**Protein content of freshly isolated naive mouse lymph node B cells (1 to 215 of 6479)**

Naive B cells were purified from mouse lymph nodes and analysed directly, without culture or stimulation. Resting B cells are small, quiescent cells with a large nucleus and little cytoplasm, so they are the baseline from which activation-driven growth is measured.

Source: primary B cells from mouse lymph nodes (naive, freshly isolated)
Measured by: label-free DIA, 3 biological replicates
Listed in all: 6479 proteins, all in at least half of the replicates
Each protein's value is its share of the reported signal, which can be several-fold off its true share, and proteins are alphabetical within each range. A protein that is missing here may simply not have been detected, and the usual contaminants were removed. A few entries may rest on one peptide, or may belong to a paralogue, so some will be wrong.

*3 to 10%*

| Symbol | Protein id |
| --- | --- |
| Actb | P60710 |
| H1-3 | P43277 |
| H2bc7 | P10853 |
| H4c1 | P62806 |
| Hist1h2af | Q8CGP5 |

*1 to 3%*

| Symbol | Accession |
| --- | --- |
| H1-2 | P15864 |
| H3c1 | P68433 |
| Lcp1 | Q61233 |

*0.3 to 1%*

| Gene | Protein id |
| --- | --- |
| Arhgdib | Q61599 |
| Atp5f1b | P56480 |
| Cfl1 | P18760 |
| Coro1a | O89053 |
| Eef1a1 | P10126 |
| Eef2 | P58252 |
| Eno1 | P17182 |
| Flna | Q8BTM8 |
| Gapdh | P16858 |
| H1-1 | P43275 |
| H1-4 | P43274 |
| H1-5 | P43276 |
| Hmgb1 | P63158 |
| Hnrnpa2b1 | O88569 |
| Hnrnpa3 | Q8BG05 |
| Hnrnpu | Q8VEK3 |
| Hsp90ab1 | P11499 |
| Hspa8 | P63017 |
| Iqgap1 | Q9JKF1 |
| Lmnb1 | P14733 |
| Macroh2a1 | Q9QZQ8 |
| Mdh1 | P14152 |
| Msn | P26041 |
| Myh9 | Q8VDD5 |
| Ncl | P09405 |
| Pfn1 | P62962 |
| Ppia | P17742 |
| Ptpn6 | P29351 |
| Rps27a | P62983 |
| Samhd1 | Q60710 |
| Slc25a5 | P51881 |
| Tkt | P40142 |
| Tuba1b | P05213 |
| Tubb4b | P68372 |
| Vim | P20152 |

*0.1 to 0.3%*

| Gene name | Accession |
| --- | --- |
| Actbl2 | Q8BFZ3 |
| Actr2 | P61161 |
| Actr3 | Q99JY9 |
| Ahcy | P50247 |
| Akr1b1 | P45376 |
| Alb | P07724 |
| Aldh2 | P47738 |
| Aldoa | P05064 |
| Anp32a | O35381 |
| Anxa6 | P14824 |
| Arhgdia | Q99PT1 |
| Arpc1b | Q9WV32 |
| Arpc2 | Q9CVB6 |
| Atp5f1a | Q03265 |
| Calr | P14211 |
| Cap1 | P40124 |
| Capg | P24452 |
| Capzb | P47757 |
| Cd74 | P04441 |
| Clic1 | Q9Z1Q5 |
| Cltc | Q68FD5 |
| Cotl1 | Q9CQI6 |
| Ddx17 | Q501J6 |
| Ddx39a | Q8VDW0 |
| Dhx9 | O70133 |
| Dync1h1 | Q9JHU4 |
| Ezr | P26040 |
| Gdi2 | Q61598 |
| Gimap4 | Q99JY3 |
| H2-Ab1 | P14483 |
| H2ac20 | Q64523 |
| Hmgb2 | P30681 |
| Hnrnpa1 | P49312 |
| Hnrnpd | Q60668 |
| Hnrnpf | Q9Z2X1 |
| Hnrnph1 | O35737 |
| Hnrnpk | P61979 |
| Hnrnpl | Q8R081 |
| Hnrnpm | Q9D0E1 |
| Hp1bp3 | Q3TEA8 |
| Hsp90aa1 | P07901 |
| Hsp90b1 | P08113 |
| Hspa5 | P20029 |
| Hspd1 | P63038 |
| Ldha | P06151 |
| Lmnb2 | P21619 |
| Lsp1 | P19973 |
| Mdh2 | P08249 |
| Nme2 | Q01768 |
| Npm1 | Q61937 |
| Parp1 | P11103 |
| Pdia3 | P27773 |
| Pgk1 | P09411 |
| Pkm | P52480 |
| Pml | Q60953 |
| Prdx1 | P35700 |
| Prpf8 | Q99PV0 |
| Ptma | P26350 |
| Ptprc | P06800 |
| Pyhin1 | Q8BV49 |
| Rac1 | P63001 |
| Rac2 | Q05144 |
| Rack1 | P68040 |
| Ran | P62827 |
| Rcc2 | Q8BK67 |
| Rdx | P26043 |
| Rhoa | Q9QUI0 |
| Rps3 | P62908 |
| Rps3a | P97351 |
| Serpinb1a | Q9D154 |
| Sfpq | Q8VIJ6 |
| Snrnp200 | Q6P4T2 |
| Sptan1 | P16546 |
| Sptbn1 | Q62261 |
| Taldo1 | Q93092 |
| Tln1 | P26039 |
| Tmpo | Q61029 |
| Top2b | Q64511 |
| Tpi1 | P17751 |
| Tpm3 | P21107 |
| Uba1 | Q02053 |
| Vars1 | Q9Z1Q9 |
| Vcp | Q01853 |
| Wdr1 | O88342 |
| Ywhab | Q9CQV8 |
| Ywhaz | P63101 |

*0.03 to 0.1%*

| Gene | Accession |
| --- | --- |
| Aco2 | Q99KI0 |
| Acsf2 | Q8VCW8 |
| Actg1 | P63260 |
| Anp32b | Q9EST5 |
| Apex1 | P28352 |
| Arf1 | P84078 |
| Arpc3 | Q9JM76 |
| Arpc4 | P59999 |
| Atic | Q9CWJ9 |
| Atp2a3 | Q64518 |
| Capza1 | P47753 |
| Cbx3 | P23198 |
| Cct2 | P80314 |
| Cct3 | P80318 |
| Cct4 | P80315 |
| Cct5 | P80316 |
| Cct8 | P42932 |
| Cs | Q9CZU6 |
| Csk | P41241 |
| Cyrib | Q921M7 |
| Dbnl | Q62418 |
| Ddx21 | Q9JIK5 |
| Ddx5 | Q61656 |
| Dock2 | Q8C3J5 |
| Eftud2 | O08810 |
| Eif4a2 | P10630 |
| Eif4a3 | Q91VC3 |
| Eif5a | P63242 |
| Esyt1 | Q3U7R1 |
| Fbl | P35550 |
| Glud1 | P26443 |
| Got2 | P05202 |
| Gsn | P13020 |
| H2-Aa | P14434 |
| H2ac21 | Q64522 |
| H2az1/H2az2 | P0C0S6 |
| Hadha | Q8BMS1 |
| Hcls1 | P49710 |
| Hmgb3 | O54879 |
| Hnrnpc | Q9Z204 |
| Hnrnpul2 | Q00PI9 |
| Hspa4 | Q61316 |
| Hspa9 | P38647 |
| Hspe1 | Q64433 |
| Ighm | P01872 |
| Il16 | O54824 |
| Inpp5d | Q9ES52 |
| Khsrp | Q3U0V1 |
| Kpnb1 | P70168 |
| Lbr | Q3U9G9 |
| Mybbp1a | Q7TPV4 |
| Nono | Q99K48 |
| Nop56 | Q9D6Z1 |
| Nop58 | Q6DFW4 |
| Numa1 | E9Q7G0 |
| Park7 | Q99LX0 |
| Pcbp1 | P60335 |
| Pcbp2 | Q61990 |
| Plcg2 | Q8CIH5 |
| Ppp2r1a | Q76MZ3 |
| Psme1 | P97371 |
| Ptbp1 | P17225 |
| Rpl23 | P62830 |
| Rpl6 | P47911 |
| Rpl7a | P12970 |
| Rplp0 | P14869 |
| Rps13 | P62301 |
| Rps4x | P62702 |
| Rps8 | P62242 |
| Rpsa | P14206 |
| Sarnp | Q9D1J3 |
| Set | Q9EQU5 |
| Sf3b3 | Q921M3 |
| Slc25a3 | Q8VEM8 |
| Snx2 | Q9CWK8 |
| Snx5 | Q9D8U8 |
| Srsf1 | Q6PDM2 |
| Srsf3 | P84104 |
| Sub1 | P11031 |
| Swap70 | Q6A028 |
| Syk | P48025 |
| Tagln2 | Q9WVA4 |
| Tardbp | Q921F2 |
| Tcp1 | P11983 |
| Trap1 | Q9CQN1 |
| Trim28 | Q62318 |

Histones and cytoplasmic actin rank highest, alongside leukocyte cytoskeletal proteins such as plastin-2, coronin-1A and Rho GDP-dissociation inhibitor 2. The phosphatase SHP-1 (Ptpn6), a negative regulator of B cell receptor signalling, and the dNTP hydrolase SAMHD1 are also among the most abundant proteins.